Title: Myo1a – Unconventional myosin-Ia, Mus musculus [O88329]

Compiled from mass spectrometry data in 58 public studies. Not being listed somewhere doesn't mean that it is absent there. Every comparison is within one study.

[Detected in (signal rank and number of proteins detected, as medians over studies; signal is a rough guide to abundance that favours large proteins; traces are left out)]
  colon epithelium (Mus musculus with Citrobacter rodentium) | no. 70 of 6300 (1 study)
  colon epithelial cells | no. 140 of 5800 (4 studies, 91 to 630)
  small intestine epithelium | no. 150 of 4200 (2 studies, 64 to 240)
  distal colon | no. 200 of 6000 (1 study)
  intestinal epithelial cells | no. 230 of 7300 (1 study)
  intestinal villus | no. 100 of 1000 (1 study)
  jejunum | no. 220 of 4500 (4 studies, 26 to 470)
  proximal colon | no. 290 of 5900 (1 study)
  cecum | no. 290 of 4200 (1 study)
  feces (microbial community with Mus musculus) | no. 100 of 500 (4 studies, 41 to 120)
  gastric epithelial cells | no. 320 of 4400 (1 study)
  intestine | no. 390 of 6000 (4 studies, 71 to 2200)
  colon (Mus musculus with Citrobacter rodentium) | no. 390 of 4700 (1 study)
  small intestine | no. 410 of 5200 (3 studies, 160 to 830)
  ileum | no. 250 of 1600 (3 studies, 81 to 770)
  ileum (Mus musculus with Schistosoma mansoni) | no. 220 of 1100 (1 study)
  colon tuft cells | no. 210 of 830 (1 study)
  colon enterocytes | no. 350 of 1500 (1 study)
  colon | no. 560 of 3400 (11 studies, middle half 510 to 980)
  feces | no. 320 of 990 (1 study)
  large intestine | no. 860 of 7300 (1 study)
  intestinal organoids | no. 690 of 4600 (3 studies, 380 to 1000)
  Paneth cells | no. 700 of 4600 (1 study)
  colon absorptive progenitor cells | no. 430 of 1600 (1 study)
  Paneth cells (Mus musculus with Salmonella enterica) | no. 780 of 4600 (1 study)
  colonic mucus | no. 460 of 1500 (1 study)
  colon secretory progenitor cells | no. 410 of 1100 (1 study)
  colon crypt stem cells | no. 540 of 1600 (1 study)
  intestinal crypts | no. 1000 of 3800 (2 studies, 220 to 1800)
  intestinal crypt (Paneth cell-enriched) | no. 650 of 1000 (1 study)
  tendon | no. 1000 of 2300 (1 study)
  intestinal smooth muscle | no. 660 of 960 (1 study)
  stomach | no. 2000 of 7700 (3 studies, 1600 to 3500)
  kidney tubules | no. 1900 of 6600 (1 study)
  cecal contents (microbial community with Mus musculus) | no. 1200 of 1800 (1 study)
  striatum | no. 2900 of 7800 (1 study)
  spleen | no. 4800 of 8600 (2 studies, 4700 to 4900)

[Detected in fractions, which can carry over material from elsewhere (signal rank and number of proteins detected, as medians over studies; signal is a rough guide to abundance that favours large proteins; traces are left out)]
  intestine, integral membranes | no. 16 of 1900 (1 study)
  intestinal organoids, mitochondria | no. 38 of 2700 (1 study)

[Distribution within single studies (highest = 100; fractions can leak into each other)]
  intestinal villus 100, intestinal crypt (Paneth cell-enriched) 14, intestinal smooth muscle 13
  large intestine 100, small intestine 76, stomach 37

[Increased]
  cecum of adult female C57BL/6J mice | germ-free vs conventional microbiota | 1.8-fold (n=7)
  mini-gut organoids grown from mouse Lgr5+ intestinal stem cells in Matrigel | differentiated enterocyte-like state (Wnt inhibition with IWP-2) vs crypt-like state (Wnt stimulation with CHIR99021) | 6.8-fold (n=3)
  mini-gut organoids grown in Matrigel from mouse Lgr5+ intestinal stem cells | differentiated (Wnt inhibition, IWP-2) vs crypt-like (Wnt stimulation, CHIR99021) | 6.8-fold (n=3)
  small intestinal organoids from VillinCreER T2 Cdk8 flox/flox Cdk19 knockout mice | 4-OHT-induced Cdk8 deletion (Cdk8/19 knockout) vs ethanol vehicle | 1.7-fold (n=3)
  small intestinal crypts of young mice | dietary restriction vs ad libitum feeding | 1.6-fold (n=4)

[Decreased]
  cultured Kras-driven mouse cancer cells (PMXS vector control line) | interferon gamma vs untreated | 1.3-fold (n=3)
  EpCAM+ colonic epithelial cells sorted from distal colon of C57BL/6 mice | wild-type C. rodentium-attached cells (6 dpi) vs uninfected | 1.5-fold (n=3)
  EpCAM+ colonic epithelial cells sorted from distal colon of C57BL/6 mice | CRM12 C. rodentium-attached cells (6 dpi) vs uninfected | 1.4-fold (n=3)
  liver of mice | high-fat diet vs normal chow diet | 1.6-fold (n=8)

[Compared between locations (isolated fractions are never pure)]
  Mus musculus | tuft cells vs secretory progenitors and deep crypt secretory cells | 2.2-fold higher (n=3)
  laser-capture microdissected regions of mouse small intestine | crypt region (Paneth cell-enriched) vs villi | 7.6-fold lower (n=3)
  Mus musculus | Lgr5-high cells vs Lgr5-low cells | 2-fold lower (n=12)
  Mus musculus | epithelial cell-enriched fraction vs whole jejunum tissue | 2.4-fold higher (n=9)